**Protein content of primary neonatal rat cardiomyocyte cultures [1-248 of 5464]**

Cardiomyocytes were isolated from neonatal rats, kept in primary culture and treated with the DMSO vehicle alone for 24 hours. They were then lysed whole in SDS buffer. These are the untreated reference cells of a study on small-molecule PARP1 degraders.

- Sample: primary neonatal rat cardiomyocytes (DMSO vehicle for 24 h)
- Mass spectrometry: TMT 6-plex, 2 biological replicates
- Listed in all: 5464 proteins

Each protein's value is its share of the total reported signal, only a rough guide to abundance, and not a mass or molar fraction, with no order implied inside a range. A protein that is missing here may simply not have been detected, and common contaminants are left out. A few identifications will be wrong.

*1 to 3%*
Myh7.

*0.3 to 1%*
Acta2 (Actin, aortic smooth muscle); Ahnak (M0R9D5_RAT Protein Ahnak); Atp2a2 (Sarcoplasmic/endoplasmic reticulum calcium ATPase 2); Atp5f1a (ATP synthase F(1) complex subunit alpha, mitochondrial); Atp5f1b (ATP synthase F(1) complex catalytic subunit beta, mitochondrial); D4A4B0 (D4A4B0_RAT Uncharacterized protein); Des (Q6P725_RAT Desmin); Dsp (Desmoplakin); Dync1h1 (Cytoplasmic dynein 1 heavy chain 1); Eef2 (Elongation factor 2); Eno1 (Alpha-enolase); F1MAA0 (F1MAA0_RAT Uncharacterized protein); Flna (C0JPT7_RAT Filamin alpha); Flnc (Filamin-C); Gapdh (Glyceraldehyde-3-phosphate dehydrogenase); Hsp90aa1 (Heat shock protein HSP 90-alpha); LOC100911597 (G3V6P7_RAT Myosin, heavy polypeptide 9, non-muscle); Mybpc3 (Myosin-binding protein C, cardiac-type); Myh6 (G3V885_RAT Myosin-6); Plec (Plectin); Sptan1 (Spectrin alpha chain, non-erythrocytic 1); Sptbn1 (G3V6S0_RAT Protein Sptbn1); Tln1 (G3V852_RAT Protein Tln1); Vcl (Vinculin).

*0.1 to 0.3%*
Acadl; Aco2; Actn1; Actn2; Actn4; Aldh2; Aldoa; Anxa2; Anxa6; Atp1a1; Atp5f1c; Calr; Cand1; Canx; Cct2; Cct3; Cct5; Cct8; Cltc; Copa; Cs; Ctnna1; Dmd; Dst; Eea1.
Eef1a1; Eef1g; Eif3a; Eprs1; Ezr; F1LM20 (F1LM20_RAT Uncharacterized protein); Fabp3; Fh; Fhl1; Flnb; Fn1; Got1; Got2; Gpi; Hadha; Hadhb; Hdlbp; Hk1; Hnrnpm; Hnrnpu; Hsp90ab1; Hsp90b1; Hspa4; Hspa5; Hspa8.
Hspa9; Hspd1; Hspe1; Hspg2; Hspg2; Idh2; Idh3a; Igf2r; Immt; Kif5b; Ldha; Ldhb; Lmna; Lmnb1; Lmo7; LOC100910104; Lrpprc; Macf1; Map1a; Map4; Mdh1; Mdh2; Msn; Mvp; Myh10.
Myh11; Myh4; Myl2; Myl3; Myom1; Ncl; Ndufs1; Nme1; Nnt; Npepps; Nrap; Ogdh; Oxct1; P4hb; Pdha1; Pdia3; Pdia4; Pdlim5; Pfkp; Pfn1; Pgk1; Pgm1; Pkm; Ppia; Pygm.
Rpl3; Rps3a; Rrbp1; Rtn4; Ryr2; Sdha; Serpinh1; Slc25a3; Slc25a4; Slc25a5; Snd1; Sorbs2; Stip1; Sucla2; Synpo2; Tagln; Tagln2; Tgm2; Tnni1; Tnnt2; Tpi1; Tpm1; Tuba1c; Tubb2a; Uba1.
Uba52; Vcp; Vdac1; Vdac2; Vim; Wdr1; Xirp2; Ywhae.

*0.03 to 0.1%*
Aars1; Acaa2; Acadvl; Acat1; Acsl1; Actb; Agl; Akap2; Akr1b1; Aldh6a1; Ank3; Anxa5; Cald1; Cap1; Casq2; Cct4; Cct6a; Cct7.
Cfl1; Ckap4; Ckb; Ckm; Col1a1; Cryab; Csrp3; Dctn1; Ddx5; Dld; Dpysl2; Dstn; Eef1b2; Ehd4; Etfdh; Fasn; Flot2; Gdi1.
Gdi2; Gfm1; Glud1; Gsn; Hk2; Hyou1; Idh3B; Iqgap1; Itgb1; Ivd; Jup; Ktn1; Lamc1; Lgals1; LOC100911431; Lonp1; Map1b; Mthfd1.
Myl12b; Myo1c; Naca; Ncam1; Nebl; Nexn; Pa2g4; Pabpc1; Pdcd6ip; Pfkm; Pgam1; Pgd; Phb2; Ppib; Ppp1r12a; Prdx1; Prkar1a; Psmd2.
Pygb; Rack1; Rpl4; Rplp0; Rps4x; Sdhb; Slc25a13; Svil; Synm; Tkt; Tln2; Tpp2; Trim72; Tufm; Ubr4; Uggt1; Uqcrc2; Ywhab.

Sarcomeric and cytoskeletal proteins lead the list. Besides the adult cardiac myosin Myh6, the cells carry plenty of Myh7 and the embryonic myosin Myh3, as expected for immature neonatal myocytes. Fibronectin, vimentin and non-muscle myosins are also prominent, which reflects fibroblasts and other non-myocytes that usually persist in primary heart cell preparations.